## LAMB2 Laminin, beta 2 (laminin S), Bos taurus

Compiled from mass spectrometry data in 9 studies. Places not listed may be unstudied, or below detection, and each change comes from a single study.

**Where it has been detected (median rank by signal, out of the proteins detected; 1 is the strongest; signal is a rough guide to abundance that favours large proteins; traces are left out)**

- anterior pituitary [rank 100 of 3800 (1 study)]
- rumen epithelium [rank 290 of 3000 (1 study)]
- arcuate nucleus [rank 410 of 4300 (1 study)]
- skeletal muscle [rank 280 of 940 (1 study)]
- cumulus cells [rank 650 of 2100 (1 study)]
- testis [rank 1200 of 4400 (1 study)]
- myoblasts [rank 2500 of 4800 (1 study)]

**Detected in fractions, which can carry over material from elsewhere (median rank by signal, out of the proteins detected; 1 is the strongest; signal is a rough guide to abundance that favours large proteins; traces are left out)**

- oviduct, decellularized extracellular matrix [rank 81 of 2500 (1 study)]
- ovarian medulla, decellularized extracellular matrix [rank 110 of 2200 (1 study)]
- ovarian cortex, decellularized extracellular matrix [rank 120 of 1900 (1 study)]
- endometrium, decellularized extracellular matrix [rank 140 of 1900 (1 study)]
- heart, mitochondria [rank 590 of 3500 (1 study)]

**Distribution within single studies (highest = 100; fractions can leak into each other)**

- oviduct decellularized extracellular matrix 100, ovarian medulla decellularized extracellular matrix 84, ovarian cortex decellularized extracellular matrix 72, endometrium decellularized extracellular matrix 48

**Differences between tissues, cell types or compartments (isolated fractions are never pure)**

- Bos taurus decellularized extracellular matrix | endometrium vs oviduct | 2.1× lower (n=10)